**Protein abundance in liver of female mice under day- or night-time restricted feeding (rows 1–315 of 5678)**

Young female C57BL/6J mice kept on a 12 h light:12 h dark cycle were fed only during the light (sleep) phase or only during the dark (wake) phase for one week. Livers were collected every 4 h over two days, and whole-tissue lysates were analysed by data-independent acquisition proteomics. Feeding in the rest phase is known to shift the timing of the liver clock and much of its rhythmic gene expression. This page pools both feeding schedules and all sampling times to show the overall composition of the liver proteome.

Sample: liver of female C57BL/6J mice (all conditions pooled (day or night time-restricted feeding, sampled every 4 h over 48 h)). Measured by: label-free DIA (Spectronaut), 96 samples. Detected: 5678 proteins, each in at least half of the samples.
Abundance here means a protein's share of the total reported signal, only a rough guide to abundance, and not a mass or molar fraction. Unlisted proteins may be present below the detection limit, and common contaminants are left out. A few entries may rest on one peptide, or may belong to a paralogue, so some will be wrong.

1. Cps1 (Carbamoyl-phosphate synthase [ammonia], mitochondrial) [Q8C196] | 8.3%
2. Hbb-bs (Beta-globin) [A8DUK4] | 5.2%
3. Hba-a1 (Alpha globin 1) [Q91VB8] | 2.9%
4. Bhmt (Betaine--homocysteine S-methyltransferase 1) [O35490] | 2%
5. Fabp1 (Fatty acid-binding protein, liver) [P12710] | 1.9%
6. Alb (Albumin) [P07724] | 1.7%
7. Adh1 (Alcohol dehydrogenase 1) [P00329] | 1.6%
8. Ass1 (Argininosuccinate synthase) [P16460] | 1.5%
9. Atp5f1b (ATP synthase F(1) complex catalytic subunit beta, mitochondrial) [P56480] | 1.1%
10. Aldh2 (Aldehyde dehydrogenase, mitochondrial) [P47738] | 1.1%
11. Aldob (Fructose-bisphosphate aldolase B) [Q91Y97] | 1.1%
12. Ahcy (Adenosylhomocysteinase) [P50247] | 1%
13. Gapdh (Glyceraldehyde-3-phosphate dehydrogenase) [P16858] | 1%
14. Actb/Actg1 (Actin, cytoplasmic 1) [P60710] | 1%
15. Acaa2 (3-ketoacyl-CoA thiolase, mitochondrial) [Q8BWT1] | 1%
16. Aldh1l1 (Cytosolic 10-formyltetrahydrofolate dehydrogenase) [Q8R0Y6] | 1%
17. Ca3 (Carbonic anhydrase 3) [P16015] | 0.96%
18. Hmgcs2 (Hydroxymethylglutaryl-CoA synthase, mitochondrial) [P54869] | 0.94%
19. Atp5f1a (ATP synthase F(1) complex subunit alpha, mitochondrial) [Q03265] | 0.91%
20. Cat (Catalase) [P24270] | 0.79%
21. Eef1a1 (Elongation factor 1-alpha 1) [P10126] | 0.74%
22. Rgn (Regucalcin) [Q64374] | 0.68%
23. Glud1 (Glutamate dehydrogenase 1, mitochondrial) [P26443] | 0.68%
24. Prdx1 (Peroxiredoxin-1) [P35700] | 0.66%
25. H2ac4/H2ac6/H2ac7/… (Histone H2A type 1-B) [C0HKE1] | 0.65%
26. Gsta3 (Glutathione S-transferase A3) [P30115] | 0.64%
27. Hspd1 (60 kDa heat shock protein, mitochondrial) [P63038] | 0.58%
28. Gstm1 (Glutathione S-transferase Mu 1) [P10649] | 0.58%
29. Aldh1a1 (Aldehyde dehydrogenase 1A1) [P24549] | 0.57%
30. Sardh (Sarcosine dehydrogenase, mitochondrial) [Q99LB7] | 0.57%
31. Rida (2-iminobutanoate/2-iminopropanoate deaminase) [P52760] | 0.55%
32. Arg1 (Arginase-1) [Q61176] | 0.52%
33. Pcx (Pyruvate carboxylase) [E9QPD7] | 0.5%
34. Akr1c6 (Estradiol 17 beta-dehydrogenase 5) [P70694] | 0.46%
35. Fasn (Fatty acid synthase) [P19096] | 0.46%
36. Mdh2 (Malate dehydrogenase, mitochondrial) [P08249] | 0.46%
37. Prdx6 (Peroxiredoxin-6) [D3Z0Y2] | 0.45%
38. P4hb (Protein disulfide-isomerase) [P09103] | 0.44%
39. Got2 (Aspartate aminotransferase, mitochondrial) [P05202] | 0.44%
40. Hspa8 (Heat shock cognate 71 kDa protein) [P63017] | 0.44%
41. Cad (Multifunctional protein CAD) [B2RQC6] | 0.43%
42. Otc (Ornithine transcarbamylase, mitochondrial) [P11725] | 0.43%
43. Asl (Argininosuccinate lyase) [Q91YI0] | 0.42%
44. Sord (Sorbitol dehydrogenase) [Q64442] | 0.42%
45. Slc25a5 (ADP/ATP translocase 2) [P51881] | 0.4%
46. Hpd (4-hydroxyphenylpyruvate dioxygenase) [P49429] | 0.39%
47. H4c1 (Histone H4) [P62806] | 0.39%
48. Etfa (Electron transfer flavoprotein subunit alpha, mitochondrial) [Q99LC5] | 0.38%
49. Eno1 (Alpha-enolase) [P17182] | 0.37%
50. Hist1h2bj (Histone H2B) [A0JLV3] | 0.35%
51. Hspe1 (10 kDa heat shock protein, mitochondrial) [Q64433] | 0.35%
52. Sod1 (Superoxide dismutase [Cu-Zn]) [P08228] | 0.34%
53. Fah (Fumarylacetoacetase) [P35505] | 0.34%
54. Fbp1 (Fructose-1,6-bisphosphatase 1) [Q9QXD6] | 0.33%
55. Selenbp2 (Selenium-binding protein 2) [Q63836] | 0.32%
56. Acat1 (Acetyl-CoA acetyltransferase, mitochondrial) [Q8QZT1] | 0.32%
57. Mgst1 (Microsomal glutathione S-transferase 1) [Q91VS7] | 0.32%
58. Aldh6a1 (Methylmalonate-semialdehyde/malonate-semialdehyde dehydrogenase [acylating], mitochondrial) [Q9EQ20] | 0.32%
59. Mat1a (S-adenosylmethionine synthase isoform type-1) [Q91X83] | 0.32%
60. Hsp90ab1 (Heat shock protein HSP 90-beta) [P11499] | 0.32%
61. Etfb (Electron transfer flavoprotein subunit beta) [Q9DCW4] | 0.31%
62. Hspa5 (Endoplasmic reticulum chaperone BiP) [P20029] | 0.31%
63. Uox (Uricase) [P25688] | 0.3%
64. Gpx1 (Glutathione peroxidase 1) [P11352] | 0.3%
65. Mdh1 (Malate dehydrogenase, cytoplasmic) [P14152] | 0.29%
66. Ehhadh (Peroxisomal bifunctional enzyme) [Q9DBM2] | 0.29%
67. Idh1 (Isocitrate dehydrogenase [NADP] cytoplasmic) [O88844] | 0.26%
68. Scp2 (Sterol carrier protein 2) [P32020] | 0.25%
69. Pygl (Glycogen phosphorylase, liver form) [Q9ET01] | 0.25%
70. Gnmt (Glycine N-methyltransferase) [Q9QXF8] | 0.24%
71. Ppia (Peptidyl-prolyl cis-trans isomerase A) [P17742] | 0.24%
72. Ddt (D-dopachrome decarboxylase) [O35215] | 0.24%
73. Acox1 (Peroxisomal acyl-coenzyme A oxidase 1) [Q9R0H0] | 0.23%
74. Dmgdh (Dimethylglycine dehydrogenase, mitochondrial) [Q9DBT9] | 0.23%
75. Hadha (Trifunctional enzyme subunit alpha, mitochondrial) [Q8BMS1] | 0.23%
76. Ldha (L-lactate dehydrogenase A chain) [P06151] | 0.22%
77. Haao (3-hydroxyanthranilate 3,4-dioxygenase) [Q78JT3] | 0.22%
78. Pgk1 (Phosphoglycerate kinase 1) [P09411] | 0.21%
79. Ces1d (Carboxylesterase 1D) [Q8VCT4] | 0.21%
80. Eef2 (Elongation factor 2) [P58252] | 0.2%
81. Pdia3 (Protein disulfide-isomerase A3) [P27773] | 0.2%
82. Acsl1 (Long-chain-fatty-acid--CoA ligase 1) [P41216] | 0.2%
83. Ces3b (Carboxylesterase 3B) [Q8VCU1] | 0.2%
84. Tubb4b (Tubulin beta-4B chain) [P68372] | 0.2%
85. Hadhb (Trifunctional enzyme subunit beta, mitochondrial) [Q99JY0] | 0.19%
86. Hsp90b1 (Endoplasmin) [P08113] | 0.19%
87. Ces1c (Carboxylesterase 1C) [P23953] | 0.19%
88. Tkfc (Triokinase/FMN cyclase) [Q8VC30] | 0.19%
89. Aldh4a1 (Delta-1-pyrroline-5-carboxylate dehydrogenase, mitochondrial) [Q8CHT0] | 0.19%
90. H3-5/H3c1/H3c2/… (Histone H3.3C) [P02301] | 0.19%
91. Krt8 (Keratin, type II cytoskeletal 8) [P11679] | 0.18%
92. Glul (Glutamine synthetase) [P15105] | 0.18%
93. Gstz1 (Maleylacetoacetate isomerase) [Q9WVL0] | 0.18%
94. E9Q035 | 0.18%
95. Cth (Cystathionine gamma-lyase) [Q8VCN5] | 0.17%
96. Mtco2 (Cytochrome c oxidase subunit 2) [P00405] | 0.17%
97. Got1 (Aspartate aminotransferase, cytoplasmic) [P05201] | 0.17%
98. Cyb5a (Cytochrome b5) [P56395] | 0.17%
99. Tst (Thiosulfate sulfurtransferase) [P52196] | 0.17%
100. Oat (Ornithine aminotransferase, mitochondrial) [P29758] | 0.17%
101. Hgd (Homogentisate 1,2-dioxygenase) [O09173] | 0.16%
102. Nme1nme2 (Nucleoside diphosphate kinase) [E9PZF0] | 0.16%
103. Tuba1b (Tubulin alpha-1B chain) [P05213] | 0.16%
104. Atp5po (ATP synthase peripheral stalk subunit OSCP, mitochondrial) [Q9DB20] | 0.16%
105. Ephx2 (Bifunctional epoxide hydrolase 2) [Q3UQ71] | 0.16%
106. Cyp2e1 (Cytochrome P450 2E1) [Q05421] | 0.16%
107. Uroc1 (Urocanate hydratase) [Q3UEL5] | 0.16%
108. Mthfd1 (C-1-tetrahydrofolate synthase, cytoplasmic) [Q922D8] | 0.16%
109. Ugt1a1 (UDP-glucuronosyltransferase 1A1) [Q63886] | 0.15%
110. Pah (Phenylalanine-4-hydroxylase) [P16331] | 0.15%
111. Adk (Adenosine kinase) [P55264] | 0.15%
112. Prdx5 (Peroxiredoxin-5, mitochondrial) [P99029] | 0.15%
113. Pgm1 (Phosphoglucomutase-1) [Q9D0F9] | 0.14%
114. Acadl (Long-chain specific acyl-CoA dehydrogenase, mitochondrial) [A0A0R4J083] | 0.14%
115. Maob (Amine oxidase [flavin-containing] B) [Q8BW75] | 0.14%
116. Ugt1a6 (UDP-glucuronosyltransferase 1A6) [Q64435] | 0.14%
117. Cyp2d10 (Cytochrome P450 2D10) [P24456] | 0.14%
118. Aco2 (Aconitate hydratase, mitochondrial) [Q99KI0] | 0.14%
119. Bdh1 (D-beta-hydroxybutyrate dehydrogenase, mitochondrial) [Q80XN0] | 0.14%
120. Prdx4 (Peroxiredoxin-4) [O08807] | 0.14%
121. Hspa9 (Stress-70 protein, mitochondrial) [P38647] | 0.13%
122. Acsm1 (Acyl-coenzyme A synthetase ACSM1, mitochondrial) [Q91VA0] | 0.13%
123. Slc25a13 (Electrogenic aspartate/glutamate antiporter SLC25A13, mitochondrial) [Q9QXX4] | 0.13%
124. Cyp2c29 (Cytochrome P450 2C29) [Q64458] | 0.13%
125. Calr (Calreticulin) [P14211] | 0.13%
126. Mup18/Mup6/Mup11 (Major urinary protein 18) [A2BIM8] | 0.13%
127. Vcp (Transitional endoplasmic reticulum ATPase) [Q01853] | 0.13%
128. Fmo5 (Flavin-containing monooxygenase 5) [P97872] | 0.13%
129. Mat2a (S-adenosylmethionine synthase isoform type-2) [Q3THS6] | 0.13%
130. Tpi1 (Triosephosphate isomerase) [P17751] | 0.13%
131. Ftcd (Formimidoyltransferase-cyclodeaminase) [Q91XD4] | 0.13%
132. Acadvl (Very long-chain specific acyl-CoA dehydrogenase, mitochondrial) [P50544] | 0.12%
133. Decr1 (2,4-dienoyl-CoA reductase [(3E)-enoyl-CoA-producing], mitochondrial) [Q9CQ62] | 0.12%
134. Gm20441 (glutathione transferase) [G3UYJ7] | 0.12%
135. Hsd11b1 (11-beta-hydroxysteroid dehydrogenase 1) [P50172] | 0.12%
136. Slc25a3 (Solute carrier family 25 member 3) [Q8VEM8] | 0.12%
137. Cyp3a11 (Cytochrome P450 3A11) [Q64459] | 0.12%
138. Hacl1 (2-hydroxyacyl-CoA lyase 1) [Q9QXE0] | 0.12%
139. Ugt2b36 (UDP-glucuronosyltransferase) [B9EIY3] | 0.12%
140. Aldh9a1 (4-trimethylaminobutyraldehyde dehydrogenase) [Q9JLJ2] | 0.12%
141. Acadm (Medium-chain specific acyl-CoA dehydrogenase, mitochondrial) [P45952] | 0.12%
142. Ugp2 (UTP--glucose-1-phosphate uridylyltransferase) [Q91ZJ5] | 0.12%
143. Ces1 (Liver carboxylesterase 1) [Q8VCC2] | 0.12%
144. Aldh8a1 (2-aminomuconic semialdehyde dehydrogenase) [Q8BH00] | 0.11%
145. Aco1 (Cytoplasmic aconitate hydratase) [P28271] | 0.11%
146. Aldh7a1 (Alpha-aminoadipic semialdehyde dehydrogenase) [Q9DBF1] | 0.11%
147. Tkt (Transketolase) [P40142] | 0.11%
148. Acsl5 (Long-chain-fatty-acid--CoA ligase 5) [Q8JZR0] | 0.11%
149. Cyp1a2 (Cytochrome P450 1A2) [P00186] | 0.11%
150. Acads (Short-chain specific acyl-CoA dehydrogenase, mitochondrial) [Q07417] | 0.11%
151. Sdha (Succinate dehydrogenase [ubiquinone] flavoprotein subunit, mitochondrial) [Q8K2B3] | 0.11%
152. Ugt2b1 (UDP-glucuronosyltransferase) [Q8R084] | 0.11%
153. Cyp2d26 (Cytochrome P450) [A0A0R4IZY2] | 0.11%
154. Adh5 (Alcohol dehydrogenase class-3) [P28474] | 0.11%
155. Inmt (Indolethylamine N-methyltransferase) [P40936] | 0.11%
156. Dbi (Acyl-CoA-binding protein) [P31786] | 0.11%
157. Hadh (Hydroxyacyl-coenzyme A dehydrogenase, mitochondrial) [Q61425] | 0.11%
158. Apoa1 (Apolipoprotein A-I) [Q00623] | 0.11%
159. Bphl (Serine hydrolase BPHL) [Q8R164] | 0.11%
160. Por (NADPH--cytochrome P450 reductase) [P37040] | 0.11%
161. Aass (Alpha-aminoadipic semialdehyde synthase, mitochondrial) [Q99K67] | 0.1%
162. Gpt (Alanine aminotransferase 1) [Q8QZR5] | 0.1%
163. Ugt2b5 (glucuronosyltransferase) [Q3UWB9] | 0.1%
164. Ces1f (Carboxylesterase 1F) [Q91WU0] | 0.1%
165. Idh2 (Isocitrate dehydrogenase [NADP], mitochondrial) [P54071] | 0.1%
166. Cyp2c40 (Cytochrome P450 2C40) [P56657] | 0.1%
167. Cox4i1 (Cytochrome c oxidase subunit 4 isoform 1, mitochondrial) [P19783] | 0.1%
168. Akr1d1 (Aldo-keto reductase family 1 member D1) [Q8VCX1] | 0.1%
169. Cyp2c37 (Cytochrome P450 2C37) [P56654] | 0.1%
170. Uqcrc1 (Cytochrome b-c1 complex subunit 1, mitochondrial) [Q9CZ13] | 0.1%
171. Echs1 (Enoyl-CoA hydratase, mitochondrial) [Q8BH95] | 0.099%
172. Acaa1a (3-ketoacyl-CoA thiolase A, peroxisomal) [Q921H8] | 0.098%
173. Suclg1 (Succinate--CoA ligase [ADP/GDP-forming] subunit alpha, mitochondrial) [Q9WUM5] | 0.097%
174. Hal (Histidine ammonia-lyase) [P35492] | 0.097%
175. Aldh1b1 (Aldehyde dehydrogenase X, mitochondrial) [Q9CZS1] | 0.096%
176. Glo1 (Lactoylglutathione lyase) [Q9CPU0] | 0.096%
177. Hsd17b10 (3-hydroxyacyl-CoA dehydrogenase type-2) [A2AFQ2] | 0.095%
178. Shmt1 (Serine hydroxymethyltransferase, cytosolic) [P50431] | 0.095%
179. Shmt2 (Serine hydroxymethyltransferase, mitochondrial) [Q9CZN7] | 0.094%
180. Sdhb (Succinate dehydrogenase [ubiquinone] iron-sulfur subunit, mitochondrial) [Q9CQA3] | 0.093%
181. Akr1a1 (Aldo-keto reductase family 1 member A1) [Q9JII6] | 0.093%
182. Lap3 (Cytosol aminopeptidase) [Q9CPY7] | 0.092%
183. Rps3a (Small ribosomal subunit protein eS1) [P97351] | 0.092%
184. Ak3 (GTP:AMP phosphotransferase AK3, mitochondrial) [Q9WTP7] | 0.091%
185. Hsd17b4 (Peroxisomal multifunctional enzyme type 2) [P51660] | 0.091%
186. C3 (Complement C3) [P01027] | 0.091%
187. Cox5a (Cytochrome c oxidase subunit 5A, mitochondrial) [P12787] | 0.091%
188. Cox6b1 (Cytochrome c oxidase subunit 6B1) [P56391] | 0.09%
189. Ak2 (Adenylate kinase 2, mitochondrial) [Q9WTP6] | 0.09%
190. Acly (ATP-citrate synthase) [Q91V92] | 0.089%
191. Slc27a2 (Long-chain fatty acid transport protein 2) [O35488] | 0.088%
192. Rdh7 (Retinol dehydrogenase 7) [O88451] | 0.087%
193. Eci1 (Enoyl-CoA delta isomerase 1, mitochondrial) [P42125] | 0.086%
194. Abhd14b (Putative protein-lysine deacylase ABHD14B) [E9QN99] | 0.086%
195. Ndrg2 (Protein NDRG2) [Q9QYG0] | 0.086%
196. Pbld1 (Phenazine biosynthesis-like domain-containing protein 1) [Q9DCG6] | 0.085%
197. Gstt1 (Glutathione S-transferase theta-1) [Q64471] | 0.085%
198. Gcdh (Glutaryl-CoA dehydrogenase, mitochondrial) [Q60759] | 0.085%
199. Rps3 (Small ribosomal subunit protein uS3) [P62908] | 0.084%
200. Pcbd1 (Pterin-4-alpha-carbinolamine dehydratase) [P61458] | 0.082%
201. Etfdh (Electron transfer flavoprotein-ubiquinone oxidoreductase, mitochondrial) [Q921G7] | 0.081%
202. Dbt (Lipoamide acyltransferase component of branched-chain alpha-keto acid dehydrogenase complex, mitochondrial) [P53395] | 0.08%
203. Ppa1 (Inorganic pyrophosphatase) [Q9D819] | 0.08%
204. Cltc (Clathrin heavy chain 1) [Q68FD5] | 0.08%
205. Agl (Glycogen debranching enzyme) [F8VPN4] | 0.08%
206. Cyp2a12 (Cytochrome P450 2A12) [P56593] | 0.08%
207. Pck1 (Phosphoenolpyruvate carboxykinase, cytosolic [GTP]) [Q9Z2V4] | 0.08%
208. Krt18 (Keratin, type I cytoskeletal 18) [P05784] | 0.079%
209. Agxt (Alanine--glyoxylate aminotransferase) [O35423] | 0.078%
210. Kyat3 (Kynurenine--oxoglutarate transaminase 3) [Q71RI9] | 0.078%
211. Tmt1b (Thiol S-methyltransferase TMT1B) [Q9DD20] | 0.077%
212. Fmo3 (Flavin-containing monooxygenase 3) [P97501] | 0.077%
213. Phb2 (Prohibitin-2) [O35129] | 0.077%
214. Cyb5r3 (NADH-cytochrome b5 reductase 3) [Q9DCN2] | 0.076%
215. Cyp2f2 (Cytochrome P450 2F2) [P33267] | 0.076%
216. Nipsnap1 (Protein NipSnap homolog 1) [O55125] | 0.075%
217. Cycs (Cytochrome c, somatic) [P62897] | 0.073%
218. Grhpr (Glyoxylate reductase/hydroxypyruvate reductase) [Q91Z53] | 0.073%
219. Rpsa (Small ribosomal subunit protein uS2) [P14206] | 0.073%
220. Gpd1 (Glycerol-3-phosphate dehydrogenase [NAD(+)], cytoplasmic) [P13707] | 0.073%
221. Suclg2 (Succinate--CoA ligase [GDP-forming] subunit beta, mitochondrial) [Q9Z2I8] | 0.073%
222. Cbr1 (Carbonyl reductase [NADPH] 1) [P48758] | 0.072%
223. Dld (Dihydrolipoyl dehydrogenase, mitochondrial) [O08749] | 0.072%
224. Cs (Citrate synthase, mitochondrial) [Q9CZU6] | 0.072%
225. Pgrmc1 (Membrane-associated progesterone receptor component 1) [O55022] | 0.071%
226. Cyp2a5 (Cytochrome P450) [Q91X75] | 0.07%
227. Ndufa4 (Cytochrome c oxidase subunit NDUFA4) [Q62425] | 0.07%
228. Pklr (Pyruvate kinase) [E9Q509] | 0.069%
229. Mtarc2 (Mitochondrial amidoxime reducing component 2) [Q922Q1] | 0.069%
230. Acsf2 (Medium-chain acyl-CoA ligase ACSF2, mitochondrial) [Q8VCW8] | 0.068%
231. Sult1a1 (Sulfotransferase) [E9QNL5] | 0.067%
232. Uqcrc2 (Cytochrome b-c1 complex subunit 2, mitochondrial) [Q9DB77] | 0.067%
233. Atp5mg (ATP synthase F(0) complex subunit g, mitochondrial) [Q9CPQ8] | 0.066%
234. Gstp1 (Glutathione S-transferase P 1) [P19157] | 0.066%
235. Hibadh (3-hydroxyisobutyrate dehydrogenase, mitochondrial) [Q99L13] | 0.066%
236. Aifm1 (Apoptosis-inducing factor 1, mitochondrial) [Q9Z0X1] | 0.066%
237. Atp5pd (ATP synthase peripheral stalk subunit d, mitochondrial) [Q9DCX2] | 0.066%
238. Slc27a5 (Long-chain fatty acid transport protein 5) [Q4LDG0] | 0.065%
239. Ivd (Isovaleryl-CoA dehydrogenase, mitochondrial) [Q9JHI5] | 0.065%
240. Atp5mf (ATP synthase F(0) complex subunit f, mitochondrial) [P56135] | 0.065%
241. Rpl7 (Large ribosomal subunit protein uL30) [P14148] | 0.065%
242. Pygb (Glycogen phosphorylase, brain form) [Q8CI94] | 0.065%
243. Abat (4-aminobutyrate aminotransferase, mitochondrial) [P61922] | 0.064%
244. Gm4952 (Glycine N-acyltransferase-like protein) [Q5FW57] | 0.064%
245. Ces3a (Carboxylesterase 3A) [Q63880] | 0.063%
246. Qdpr (Dihydropteridine reductase) [Q8BVI4] | 0.063%
247. Ttc36 (Tetratricopeptide repeat protein 36) [Q8VBW8] | 0.063%
248. Me1 (NADP-dependent malic enzyme) [P06801] | 0.063%
249. Pdia4 (Protein disulfide-isomerase A4) [P08003] | 0.062%
250. Actn4 (Alpha-actinin-4) [P57780] | 0.062%
251. Rps9 (Small ribosomal subunit protein uS4) [Q6ZWN5] | 0.062%
252. Gsto1 (Glutathione S-transferase omega-1) [O09131] | 0.062%
253. Pfn1 (Profilin-1) [P62962] | 0.062%
254. Akr1c14 (3-alpha-hydroxysteroid dehydrogenase type 1) [Q91WT7] | 0.062%
255. Trap1 (Heat shock protein 75 kDa, mitochondrial) [Q9CQN1] | 0.062%
256. Rpl7a (Large ribosomal subunit protein eL8) [P12970] | 0.061%
257. Rps4l (40S ribosomal protein S4) [Q3V1Z5] | 0.061%
258. Hsp90aa1 (Heat shock protein HSP 90-alpha) [P07901] | 0.06%
259. Fmo1 (Flavin-containing monooxygenase 1) [P50285] | 0.06%
260. Atp5f1c (ATP synthase F(1) complex subunit gamma, mitochondrial) [Q91VR2] | 0.06%
261. Rdh16 (Retinol dehydrogenase 16) [O54909] | 0.06%
262. Mttp (Microsomal triglyceride transfer protein large subunit) [O08601] | 0.06%
263. Q91V76 (Ester hydrolase C11orf54 homolog) | 0.059%
264. Gulo (L-gulonolactone oxidase) [P58710] | 0.059%
265. Cyp27a1 (Sterol 26-hydroxylase, mitochondrial) [Q9DBG1] | 0.059%
266. Ndufs1 (NADH-ubiquinone oxidoreductase 75 kDa subunit, mitochondrial) [Q91VD9] | 0.058%
267. Pon1 (Serum paraoxonase/arylesterase 1) [P52430] | 0.058%
268. Myh9 (Myosin-9) [Q8VDD5] | 0.058%
269. Dpys (Dihydropyrimidinase) [Q9EQF5] | 0.058%
270. Fh (Fumarate hydratase, mitochondrial) [P97807] | 0.058%
271. Serpina1d (Alpha-1-antitrypsin 1-4) [Q00897] | 0.057%
272. Sec14l2 (SEC14-like protein 2) [Q99J08] | 0.057%
273. Esd (S-formylglutathione hydrolase) [Q9R0P3] | 0.057%
274. Ces2c (Acylcarnitine hydrolase) [Q91WG0] | 0.056%
275. Snd1 (Staphylococcal nuclease domain-containing protein 1) [Q78PY7] | 0.056%
276. Pzp (Pregnancy zone protein) [Q61838] | 0.056%
277. Eif4a1 (Eukaryotic initiation factor 4A-I) [P60843] | 0.056%
278. Ppib (Peptidyl-prolyl cis-trans isomerase B) [P24369] | 0.055%
279. Rpn1 (Dolichyl-diphosphooligosaccharide--protein glycosyltransferase subunit 1) [Q91YQ5] | 0.055%
280. Aldh3a2 (Aldehyde dehydrogenase) [Q99PH4] | 0.054%
281. Rps18 (Small ribosomal subunit protein uS13) [P62270] | 0.054%
282. Psap (Prosaposin) [E9PZ00] | 0.054%
283. Cpt2 (Carnitine O-palmitoyltransferase 2, mitochondrial) [Q3UDA8] | 0.054%
284. Gstk1 (Glutathione S-transferase kappa 1) [Q9DCM2] | 0.053%
285. Atp1a1 (Sodium/potassium-transporting ATPase subunit alpha-1) [Q8VDN2] | 0.053%
286. Ephx1 (Epoxide hydrolase 1) [Q9D379] | 0.052%
287. Rps27a (Ubiquitin-ribosomal protein eS31 fusion protein) [P62983] | 0.052%
288. Ugt2b34 (UDP-glucuronosyltransferase) [Q8K154] | 0.052%
289. Txn (Thioredoxin) [P10639] | 0.052%
290. Rps14 (Small ribosomal subunit protein uS11) [P62264] | 0.051%
291. Acaa1b (3-ketoacyl-CoA thiolase B, peroxisomal) [Q8VCH0] | 0.051%
292. Tufm (Elongation factor Tu, mitochondrial) [Q8BFR5] | 0.051%
293. Acat2 (Acetyl-CoA acetyltransferase, cytosolic) [Q8CAY6] | 0.05%
294. Slc25a15 (Mitochondrial ornithine transporter 1) [Q9WVD5] | 0.05%
295. Akr1c12 (Aldo-keto reductase a) [Q9JLI0] | 0.05%
296. Iqgap2 (Ras GTPase-activating-like protein IQGAP2) [Q3UQ44] | 0.049%
297. Cbs (Cystathionine beta-synthase) [Q91WT9] | 0.048%
298. Khk (Ketohexokinase) [A0A0J9YU79] | 0.048%
299. Selenbp1 (Methanethiol oxidase) [P17563] | 0.048%
300. Aspdh (Aspartate dehydrogenase domain-containing protein) [Q9DCQ2] | 0.048%
301. Hyou1 (Hypoxia up-regulated protein 1) [Q9JKR6] | 0.048%
302. Rrbp1 (Ribosome-binding protein 1) [Q99PL5] | 0.048%
303. Prdx3 (Thioredoxin-dependent peroxide reductase, mitochondrial) [P20108] | 0.048%
304. Phb1 (Prohibitin 1) [P67778] | 0.048%
305. Ganab (Neutral alpha-glucosidase AB) [Q8BHN3] | 0.047%
306. Pgam1 (Phosphoglycerate mutase 1) [Q9DBJ1] | 0.047%
307. Rpl4 (Large ribosomal subunit protein uL4) [Q9D8E6] | 0.047%
308. Rps13 (Small ribosomal subunit protein uS15) [P62301] | 0.047%
309. Rps2 (Small ribosomal subunit protein uS5) [P25444] | 0.046%
310. Hmgcl (Hydroxymethylglutaryl-CoA lyase, mitochondrial) [P38060] | 0.046%
311. Vdac1 (Non-selective voltage-gated ion channel VDAC1) [Q60932] | 0.046%
312. Sod2 (Superoxide dismutase [Mn], mitochondrial) [P09671] | 0.046%
313. Uqcrfs1 (Cytochrome b-c1 complex subunit Rieske, mitochondrial) [Q9CR68] | 0.045%
314. Urah (5-hydroxyisourate hydrolase) [Q9CRB3] | 0.045%
315. Cox5b (Cytochrome c oxidase subunit 5B, mitochondrial) [P19536] | 0.045%

Carbamoyl-phosphate synthase 1 heads the list, and the other urea cycle enzymes (argininosuccinate synthase and lyase, ornithine transcarbamylase, arginase-1) rank high, as do methyl-cycle enzymes such as betaine-homocysteine methyltransferase and adenosylhomocysteinase. The high ranks of beta- and alpha-globin come from blood retained in this well-perfused organ, not from hepatocytes. Values are each protein's share of the total measured intensity, not absolute amounts.